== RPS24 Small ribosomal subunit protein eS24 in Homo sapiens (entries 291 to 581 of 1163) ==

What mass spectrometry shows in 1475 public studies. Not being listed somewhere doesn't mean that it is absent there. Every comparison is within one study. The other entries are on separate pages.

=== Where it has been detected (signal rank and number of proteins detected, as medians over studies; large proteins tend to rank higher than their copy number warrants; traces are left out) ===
OCI-AML2 cells	no. 600 of 5200 (2 studies, 370 to 820)
SK-N-SH cells (Homo sapiens with Severe acute respiratory syndrome coronavirus 2)	no. 560 of 4600 (1 study)
dermal lymphatic endothelial cells	no. 560 of 4600 (1 study)
AML blasts	no. 630 of 5800 (2 studies, 430 to 820)
iPSC-derived cardiomyocytes	no. 560 of 4600 (8 studies, middle half 460 to 1000)
neural stem cells	no. 760 of 8400 (2 studies, 280 to 1200)
cancer cell lines	no. 690 of 6900 (2 studies, 280 to 1100)
LGG275 astrocytoma cells	no. 600 of 5300 (1 study)
H292 cells	no. 340 of 1700 (1 study)
ovarian carcinoma	no. 550 of 4400 (1 study)
NCH82 cells	no. 420 of 2600 (1 study)
glioblastoma stem cells	no. 450 of 2900 (2 studies, 430 to 470)
AML cells	no. 640 of 5800 (4 studies, 430 to 1100)
OCI-AML5 cells	no. 640 of 5900 (1 study)
BEAS-2B cells	no. 600 of 5100 (2 studies, 260 to 940)
SD-1 cells	no. 630 of 5700 (1 study)
pancreatic cancer cells	no. 660 of 6300 (3 studies, 280 to 1600)
NCI-H838 cells	no. 470 of 3100 (1 study)
Huh7 cells (Homo sapiens with Severe acute respiratory syndrome coronavirus 2)	no. 650 of 5900 (2 studies, 520 to 780)
ACHN cells	no. 500 of 3400 (1 study)
A2780 cells	no. 660 of 6100 (4 studies, 380 to 830)
Huh1 cells	no. 650 of 5900 (2 studies, 190 to 1100)
arterial media	no. 220 of 670 (1 study)
H1944 cells	no. 440 of 2700 (1 study)
HK-2 cells (Homo sapiens with Severe acute respiratory syndrome coronavirus 2)	no. 560 of 4300 (1 study)
T24 cells	no. 570 of 4400 (4 studies, 52 to 840)
colon goblet cells	no. 710 of 6800 (1 study)
CD4+CCR6+ T cells	no. 610 of 5000 (1 study)
IMR-90 cells	no. 740 of 7500 (1 study)
P12-ICHIKAWA cells	no. 500 of 3300 (1 study)
AsPC-1 cells	no. 540 of 4000 (3 studies, 290 to 710)
exocrine pancreas parenchyma	no. 430 of 2500 (1 study)
U1 cells (Homo sapiens with Human immunodeficiency virus 1)	no. 700 of 6400 (1 study)
melanoma tumor	no. 460 of 2700 (1 study)
Ewing sarcoma xenograft tumors (Homo sapiens with Mus musculus)	no. 650 of 5600 (1 study)
bone marrow plasma cells	no. 620 of 4900 (2 studies, 160 to 1100)
2102Ep cells	no. 500 of 3200 (1 study)
Huh7 cells (Homo sapiens with MERS coronavirus)	no. 730 of 6900 (1 study)
HCCLM3 cells	no. 680 of 5800 (1 study)
HPB-ALL cells	no. 510 of 3200 (1 study)
jejunal mucosa	no. 720 of 6400 (1 study)
valve interstitial cells	no. 780 of 7600 (1 study)
perirhinal cortex	no. 630 of 4900 (1 study)
A1847 cells	no. 600 of 4400 (1 study)
SW480 and SW620 cells	no. 550 of 3700 (1 study)
JeKo-1 cells	no. 680 of 5500 (1 study)
naive T cells	no. 670 of 5400 (1 study)
HPDE cells	no. 460 of 2500 (1 study)
NCI-H1568 cells	no. 770 of 7200 (1 study)
liver microtissues	no. 330 of 1300 (1 study)
mesenchymal stem cells	no. 640 of 4800 (4 studies, 130 to 1300)
patient-derived tumoroids	no. 750 of 6600 (1 study)
frontal lobe	no. 500 of 3000 (1 study)
HCT116 cells	no. 660 of 5100 (34 studies, middle half 460 to 930)
AC16 cells (Homo sapiens with Severe acute respiratory syndrome coronavirus 2)	no. 610 of 4400 (1 study)
transplanted colon organoids	no. 630 of 4700 (1 study)
DU145 cells	no. 730 of 6200 (2 studies, 280 to 1200)
fibroblasts (Homo sapiens with human cytomegalovirus)	no. 760 of 6600 (1 study)
pericytes (Homo sapiens with Severe acute respiratory syndrome coronavirus 2)	no. 760 of 6500 (1 study)
SKOV3-IP1 cells	no. 750 of 6300 (1 study)
PEO1 cells	no. 750 of 6300 (1 study)
H460 cells	no. 520 of 3000 (1 study)
WM-266-4 cells	no. 470 of 2500 (1 study)
OCI-AML3 cells	no. 620 of 4300 (3 studies, 210 to 980)
HSMM-C3 cells	no. 610 of 4100 (1 study)
urinary bladder	no. 640 of 4600 (1 study)
MCF10A cells	no. 560 of 3400 (11 studies, middle half 360 to 750)
BJ fibroblasts	no. 470 of 2500 (1 study)
WPMY-1 cells	no. 530 of 3100 (1 study)
HaCaT cells	no. 460 of 2300 (10 studies, middle half 280 to 540)
1BR3-hTERT cells	no. 820 of 7400 (1 study)
ML-2 cells	no. 730 of 5800 (1 study)
peripheral blood AML blasts	no. 720 of 5500 (1 study)
CD4+ T cells	no. 690 of 5200 (4 studies, 610 to 980)
DKFZ-BT40 cells	no. 730 of 5600 (1 study)
SIG-M5 cells	no. 740 of 5800 (1 study)
sensorimotor cortex	no. 550 of 3200 (1 study)
PEER cells	no. 570 of 3400 (1 study)
HFF-1 cells (Homo sapiens with Monkeypox virus)	no. 540 of 3000 (1 study)
semen	no. 420 of 1800 (1 study)
NB1 cells	no. 900 of 8300 (2 studies, 350 to 1500)
PL45 cells	no. 490 of 2500 (1 study)
hTERT-BJ-5ta fibroblasts	no. 480 of 2300 (1 study)
A-498 cells	no. 720 of 5300 (2 studies, 510 to 940)
CD8+ T cell clones	no. 530 of 2800 (1 study)
A549 cells (Homo sapiens with Influenza B virus)	no. 720 of 5300 (1 study)
MEL202 R625G-DEG cells	no. 880 of 7900 (1 study)
Caki-2 cells	no. 570 of 3300 (1 study)
KG-1a cells	no. 770 of 6000 (1 study)
CD4+ CAR-T cells	no. 710 of 5100 (1 study)
HSB-2 cells	no. 580 of 3300 (1 study)
RD cells (Homo sapiens with Enterovirus A71)	no. 510 of 2600 (1 study)
THP-1 macrophages	no. 640 of 4000 (10 studies, middle half 370 to 830)
CD3+ T cells	no. 560 of 3100 (1 study)
THP-1 cells (Homo sapiens with Mycobacterium marinum)	no. 560 of 3100 (1 study)
colorectal adenoma	no. 730 of 5200 (2 studies, 420 to 1000)
pancreatic cancer cell lines	no. 600 of 3500 (1 study)
N/TERT-1 keratinocytes	no. 840 of 6900 (1 study)
JSQ-3 cells	no. 580 of 3300 (1 study)
HFFF-TERT fibroblasts	no. 840 of 6900 (2 studies, 560 to 1100)
SNU-C5 cells (Homo sapiens with Escherichia coli)	no. 970 of 9100 (1 study)
ECRF24 cells	no. 590 of 3300 (1 study)
A549 cells (Homo sapiens with Human adenovirus C serotype 5)	no. 770 of 5600 (1 study)
spleen	no. 580 of 3200 (1 study)
143B cells	no. 690 of 4500 (1 study)
SW48 cells	no. 600 of 3400 (1 study)
kidney tubular epithelial cells	no. 990 of 9200 (1 study)
kidney organoids	no. 640 of 3800 (2 studies, 620 to 660)
middle temporal gyrus	no. 590 of 3200 (1 study)
U2OS cells	no. 720 of 4800 (20 studies, middle half 320 to 1100)
LS180 cells	no. 1100 of 11000 (1 study)
placenta barrier model	no. 860 of 7000 (1 study)
SK-OV-3 cells	no. 600 of 3400 (6 studies, 77 to 1100)
duodenum	no. 400 of 1500 (1 study)
WaGa cells (Homo sapiens with Merkel cell polyomavirus)	no. 670 of 4200 (1 study)
peripheral blood leukemia cells	no. 780 of 5600 (3 studies, 650 to 800)
BT-549 cells	no. 800 of 5900 (4 studies, 610 to 1800)
OMM2.5 cells	no. 600 of 3400 (1 study)
ES-2 cells	no. 730 of 4800 (1 study)
pancreatic stellate cells	no. 540 of 2600 (2 studies, 310 to 760)
jejunal enterocytes	no. 830 of 6200 (1 study)
U-937 cells	no. 740 of 4900 (7 studies, 220 to 1600)
tumor-associated macrophages	no. 730 of 4700 (2 studies, 520 to 930)
PC-3 cells	no. 810 of 5800 (10 studies, middle half 510 to 1600)
thyroid	no. 470 of 1900 (1 study)
teratoma	no. 630 of 3400 (1 study)
mobilized peripheral blood CD34+ cells	no. 980 of 8300 (1 study)
ALL-SIL cells	no. 620 of 3300 (1 study)
aortic smooth muscle cells	no. 790 of 5300 (1 study)
Caco-2 cells	no. 730 of 4500 (7 studies, 170 to 2400)
MKN cells	no. 520 of 2200 (1 study)
A673 cells	no. 840 of 5900 (2 studies, 720 to 960)
RH36 cells	no. 710 of 4300 (1 study)
intestinal organoid monolayers (Homo sapiens with microbial community)	no. 870 of 6300 (1 study)
SNU-C5 cells	no. 980 of 8000 (1 study)
Caco-2 cells (Homo sapiens with Severe acute respiratory syndrome coronavirus 2)	no. 780 of 5100 (4 studies, 380 to 1600)
lung alveoli	no. 450 of 1700 (1 study)
hepatic stellate cells	no. 880 of 6400 (1 study)
head and neck squamous cell carcinoma tumor	no. 1100 of 9200 (1 study)
H226 cells	no. 620 of 3100 (1 study)
skin fibroblasts	no. 720 of 4300 (8 studies, middle half 350 to 800)
mammary xenograft tumor (Homo sapiens with Mus musculus)	no. 1000 of 8100 (1 study)
memory T cells	no. 830 of 5500 (1 study)
HFFF-TERT fibroblasts (Homo sapiens with Vaccinia virus)	no. 930 of 6900 (2 studies, 690 to 1200)
ovarian clear cell carcinoma cells	no. 870 of 6100 (1 study)
breast tumor	no. 680 of 3700 (8 studies, middle half 590 to 780)
foreskin fibroblasts	no. 610 of 3000 (3 studies, 420 to 2200)
microglia	no. 950 of 7200 (1 study)
EOL-1 cells	no. 860 of 5900 (1 study)
mature scar	no. 420 of 1400 (1 study)
lung tumor	no. 770 of 4700 (5 studies, 740 to 2100)
NALM-6 cells	no. 1000 of 8100 (1 study)
prostate cancer cells	no. 760 of 4500 (4 studies, 340 to 1300)
C-33 A cells	no. 420 of 1400 (1 study)
ventricular zone	no. 570 of 2600 (1 study)
HCT-15 cells	no. 870 of 5900 (2 studies, 200 to 1500)
LOUCY cells	no. 680 of 3600 (1 study)
HEK293T cells (Homo sapiens with Severe acute respiratory syndrome coronavirus 2)	no. 820 of 5200 (1 study)
NCI-H23 cells	no. 840 of 5400 (2 studies, 500 to 1200)
Kasumi-1 cells	no. 770 of 4500 (3 studies, 260 to 2200)
SUM159PT cells	no. 850 of 5600 (6 studies, 110 to 1300)
leukemic stem/progenitor cells	no. 1000 of 7800 (1 study)
lung airway cells	no. 440 of 1500 (1 study)
HFFF-TERT fibroblasts (Homo sapiens with Human betaherpesvirus 5)	no. 960 of 7000 (2 studies, 470 to 1500)
MUTZ-3 cells	no. 750 of 4200 (1 study)
stem cell-derived cerebral organoids	no. 860 of 5600 (1 study)
gastric tumor tissue immune cells	no. 470 of 1600 (1 study)
UT-7 cells	no. 890 of 5900 (1 study)
SUIT-2 cells	no. 560 of 2300 (2 studies, 520 to 600)
AGS cells	no. 850 of 5300 (3 studies, 650 to 1100)
keratinocytes	no. 750 of 4100 (6 studies, 380 to 960)
low-density neutrophils	no. 670 of 3200 (1 study)
BT-474 cells	no. 900 of 5800 (4 studies, 510 to 1800)
thymus	no. 650 of 3100 (1 study)
HFE145 cells	no. 580 of 2400 (1 study)
astrocytes	no. 820 of 4800 (2 studies, 460 to 1200)
HPAF-II cells	no. 730 of 3800 (2 studies, 610 to 850)
bone marrow stromal stem cells	no. 720 of 3700 (1 study)
activated CD4+ T cells	no. 700 of 3400 (1 study)
SU.86.86 cells	no. 1100 of 7900 (1 study)
SET-2 cells	no. 920 of 5900 (1 study)
KARPAS-45 cells	no. 690 of 3400 (1 study)
OECM-1 cells	no. 980 of 6700 (1 study)
cortical neurons	no. 560 of 2200 (1 study)
induced neurons	no. 920 of 5900 (5 studies, 690 to 3400)
endometrial stromal cells	no. 430 of 1300 (1 study)
Capan-2 cells	no. 590 of 2400 (3 studies, 440 to 710)
conventional CD4+ T cells	no. 650 of 3000 (1 study)
craniopharyngioma	no. 720 of 3600 (1 study)
OE19 cells	no. 680 of 3200 (1 study)
RS4;11 cells	no. 920 of 5800 (1 study)
U251 cells	no. 880 of 5400 (3 studies, 880 to 2200)
ERα-CALUX cells	no. 830 of 4700 (1 study)
thyroid gland	no. 760 of 4000 (3 studies, 560 to 820)
VCaP cells	no. 960 of 6300 (2 studies, 870 to 1000)
GAMG cells	no. 1000 of 7000 (2 studies, 880 to 1100)
LN-229 cells	no. 650 of 2900 (1 study)
RPTEC/TERT1 cells	no. 700 of 3300 (2 studies, 500 to 910)
cortical plate	no. 620 of 2600 (1 study)
Mono-Mac-6 cells	no. 940 of 6000 (1 study)
MDA-MB-468 cells	no. 920 of 5600 (5 studies, 450 to 1300)
bile duct	no. 830 of 4600 (1 study)
C-28/I2 cells	no. 760 of 3800 (1 study)
H1688 cells	no. 570 of 2200 (1 study)
Hs 766T cells	no. 610 of 2400 (2 studies, 600 to 620)
MDA-MB-231 cells	no. 800 of 4100 (38 studies, middle half 540 to 950)
CD34+ bone marrow cells	no. 800 of 4100 (1 study)
synovial membrane	no. 1000 of 7000 (1 study)
ovarian tumor	no. 1100 of 7300 (3 studies, 300 to 1100)
MCF7-TR cells	no. 710 of 3100 (1 study)
stem cell-derived islets	no. 870 of 4700 (1 study)
UMRC-2 cells	no. 630 of 2400 (1 study)
pancreatic islets	no. 880 of 4700 (3 studies, 800 to 1100)
air-liquid interface bronchial epithelial cultures (Homo sapiens with Rhinovirus C)	no. 560 of 1900 (1 study)
breast	no. 800 of 3900 (4 studies, 570 to 990)
RERF-LC-KJ cells	no. 740 of 3300 (1 study)
iPSC-derived neuronal cells	no. 1100 of 7600 (1 study)
GP2d cells	no. 1000 of 6200 (1 study)
monocytes (Homo sapiens with Zika virus)	no. 690 of 2800 (1 study)
KMS-34 cells	no. 880 of 4700 (1 study)
hepatic progenitor cells	no. 750 of 3400 (1 study)
pelvis	no. 960 of 5400 (1 study)
glioblastoma cells	no. 780 of 3600 (7 studies, 510 to 1400)
hepatocyte spheroids	no. 740 of 3200 (3 studies, 390 to 770)
monocyte-derived macrophages	no. 850 of 4300 (9 studies, middle half 310 to 1100)
bone marrow mesenchymal stromal cells	no. 910 of 4800 (2 studies, 490 to 1300)
SK-N-SH cells (Homo sapiens with West Nile virus)	no. 740 of 3200 (1 study)
Hep3B2.1-7 cells	no. 1100 of 6600 (1 study)
glioblastoma tumor	no. 730 of 3100 (1 study)
ME-1 cells	no. 990 of 5800 (1 study)
SK-N-SH cells	no. 750 of 3300 (1 study)
intracellular in epithelial cells (Pseudomonas aeruginosa with Homo sapiens)	no. 860 of 4200 (1 study)
HPAC cells	no. 650 of 2400 (3 studies, 320 to 700)
Huh7 cells (Homo sapiens with SARS coronavirus)	no. 1100 of 6500 (1 study)
DKFZ-BT66 cells	no. 1000 of 5700 (1 study)
saliva (microbial community with Homo sapiens)	no. 450 of 1100 (1 study)
HFFF2 cells (Homo sapiens with Human betaherpesvirus 5)	no. 1100 of 6800 (1 study)
TIG-3 cells	no. 1100 of 6700 (1 study)
EA.hy926 cells	no. 1200 of 7900 (2 studies, 900 to 1500)
Hs 578T cells	no. 1000 of 5600 (2 studies, 900 to 1100)
stem cell-derived cardiomyocyte aggregates	no. 840 of 4000 (1 study)
regulatory T cells	no. 750 of 3100 (1 study)
iPSC-derived myoblasts	no. 1000 of 5700 (1 study)
SNU-475 cells	no. 430 of 1000 (1 study)
iPSC-derived microglia	no. 930 of 4800 (4 studies, 410 to 3200)
TEX cells	no. 1100 of 6800 (1 study)
macrophages	no. 840 of 3900 (1 study)
iPSC-derived macrophages	no. 910 of 4500 (4 studies, 430 to 1100)
C1R cells	no. 640 of 2200 (1 study)
fibroblasts (Homo sapiens with Human betaherpesvirus 5)	no. 1100 of 6900 (1 study)
pancreatic duct-like organoids	no. 980 of 5200 (2 studies, 850 to 1100)
IGROV1 cells	no. 980 of 5200 (1 study)
CD34+ hematopoietic stem/progenitor cells	no. 1100 of 7000 (1 study)
gingiva	no. 520 of 1400 (1 study)
SK-N-SH cells (Homo sapiens with Japanese encephalitis virus)	no. 780 of 3200 (1 study)
podocytes	no. 710 of 2700 (2 studies, 440 to 980)
intestinal epithelial cell monolayers	no. 1000 of 5500 (1 study)
lentoid bodies	no. 1300 of 8700 (1 study)
myoblasts	no. 710 of 2700 (2 studies, 520 to 910)
colon	no. 910 of 4300 (9 studies, middle half 780 to 1200)
meibomian gland carcinoma cells	no. 850 of 3800 (1 study)
K029A cells	no. 1100 of 6600 (1 study)
RKO cells	no. 1000 of 5200 (9 studies, middle half 560 to 1100)
HLE-B3 cells	no. 940 of 4600 (1 study)
colorectal tumor	no. 990 of 5100 (4 studies, 660 to 1200)
KG-1 cells	no. 1100 of 6000 (1 study)
CD8+ CAR-T cells	no. 1100 of 6400 (1 study)
PL-21 cells	no. 1100 of 5700 (1 study)
SKM-1 cells	no. 1100 of 6000 (1 study)
testicular peritubular cells	no. 710 of 2600 (2 studies, 540 to 890)
SiHa cells	no. 530 of 1400 (1 study)
iPSC-derived astrocytes (Homo sapiens with JC polyomavirus)	no. 1200 of 7600 (1 study)
PLB-985 cells	no. 1100 of 5900 (1 study)
placental villi	no. 800 of 3200 (1 study)
KYSE-270 cells	no. 1300 of 8300 (1 study)
sonicate fluid	no. 740 of 2700 (1 study)
tumor	no. 1100 of 6200 (1 study)
NUGC cells	no. 680 of 2200 (1 study)
bone marrow	no. 890 of 3800 (2 studies, 520 to 1300)
NIH:OVCAR-3 cells	no. 1000 of 4900 (1 study)
placental villi (Homo sapiens with Zika virus)	no. 820 of 3200 (1 study)
femoral artery	no. 870 of 3600 (1 study)
OVSAHO cells	no. 1000 of 5000 (1 study)
CD8+ T cells	no. 700 of 2400 (4 studies, 380 to 1500)
cortical organoids	no. 930 of 4100 (4 studies, 540 to 2100)
SCC61 cells	no. 830 of 3300 (1 study)
entorhinal cortex	no. 1000 of 4800 (1 study)
intestine	no. 710 of 2400 (2 studies, 220 to 1200)
MDA-MB-436 cells	no. 590 of 1600 (1 study)
vestibular schwannoma	no. 340 of 530 (1 study)
thoracic aorta	no. 1200 of 6800 (1 study)